# CHST2, Carbohydrate sulfotransferase 2, Homo sapiens [Q9Y4C5]

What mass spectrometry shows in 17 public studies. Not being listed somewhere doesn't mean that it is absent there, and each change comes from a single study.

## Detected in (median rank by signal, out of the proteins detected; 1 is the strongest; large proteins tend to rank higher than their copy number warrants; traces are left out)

* NT2-D1 cells [#200 of 4800 (1 study)]
* lymphoma cell lines [#1500 of 9100 (1 study)]
* Purkinje cells [#1100 of 3400 (1 study)]
* trophectoderm-like cells [#3500 of 8600 (1 study)]
* CD4+ T cells [#3700 of 7700 (1 study)]
* cholangiocytes [#4300 of 7500 (1 study)]
* synovial membrane [#4400 of 7000 (1 study)]
* NALM-6 cells [#5100 of 8100 (1 study)]

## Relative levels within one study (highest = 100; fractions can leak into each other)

* DND-41 cells 100, NALM-6 cells 69, ALL-SIL cells 57, COG-LL-355h cells 46, down to Kasumi-10 cells 4

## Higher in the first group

* 10-week cortical organoids differentiated from human induced pluripotent stem cells vs human induced pluripotent stem cells (UCLiOO017-A-1 line); cortical organoids (BrainPhys medium) vs undifferentiated iPSCs: quantified only in BrainPhys organoid (n=3)
* lysosomes isolated by Lyso-IP from human K562 CRISPRi cells (total lysosomal extract); ATP6V1E1 knockdown vs non-targeting control: 1.4-fold (n=3)
* human K562 chronic myeloid leukemia cells and their imatinib-resistant derivative ImR; imatinib-resistant ImR vs parental K562, both drug-free: 1.6-fold (n=4)
* early-stage non-small cell lung cancer tumours; squamous cell carcinoma vs adenocarcinoma: 1.5-fold (n=32)
* human OCI-Ly18 diffuse large B cell lymphoma cells; DOT1L inhibitor plus EZH2 inhibitor vs DMSO: 3.9-fold (n=4)
* human OCI-Ly8 diffuse large B cell lymphoma cells; DOT1L inhibitor plus EZH2 inhibitor vs DMSO: 3.4-fold (n=4)
* human SU-DHL-6 diffuse large B cell lymphoma cells; EZH2 inhibitor vs DMSO: 2-fold (n=4)
* human SU-DHL-6 diffuse large B cell lymphoma cells; DOT1L inhibitor plus EZH2 inhibitor vs DMSO: 2.2-fold (n=4)

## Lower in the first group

* human LNCaP cells grown in charcoal-stripped serum medium; 10 nM R1881 vs ethanol vehicle: 1.5-fold (n=3)
* human LX2 hepatic stellate cells; A-83-01 vs no inhibitor, both with TGFb: quantified only in TGFb (n=3)
* human SKOV3-IP1 ovarian cancer cells; 500 nM decitabine vs untreated: 3.5-fold (n=3)
* human naive pluripotent stem cells differentiated in 2D culture toward trophectoderm; 2% DMSO vs N2B27 medium without DMSO: 1.7-fold